## Rab37 (small monomeric GTPase) in Rattus norvegicus

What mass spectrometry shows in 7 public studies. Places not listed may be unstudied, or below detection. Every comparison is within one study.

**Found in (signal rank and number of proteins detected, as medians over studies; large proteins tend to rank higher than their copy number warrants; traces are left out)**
- spinal cord — #1300 of 6700 (2 studies, 960 to 1700)
- INS-1E cells — #1600 of 10000 (1 study)
- kidney — #2600 of 5100 (1 study)
- INS-1 cells — #2600 of 5000 (1 study)

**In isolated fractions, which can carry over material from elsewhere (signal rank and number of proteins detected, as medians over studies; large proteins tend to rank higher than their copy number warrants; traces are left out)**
- brain, synaptic vesicles — #600 of 3200 (1 study)
- INS-1E cells, membranes — #1200 of 9300 (1 study)
- INS-1E cells, nucleus — #2100 of 9300 (1 study)

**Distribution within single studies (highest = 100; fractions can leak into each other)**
- fractions of INS-1E cells: membranes 100, whole 70, nucleus 56, cytoplasm 4

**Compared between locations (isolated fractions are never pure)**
- Rattus norvegicus brain | synaptic vesicle fraction vs synaptosome fraction | 8.8× higher (n=3)
- Rattus norvegicus INS-1E cells | cytoplasm vs total lysate | 23× lower (n=3)
- Rattus norvegicus | lung vs kidney | quantified only in kidney (n=4)
- Rattus norvegicus | testis vs kidney | 3.6× lower (n=4)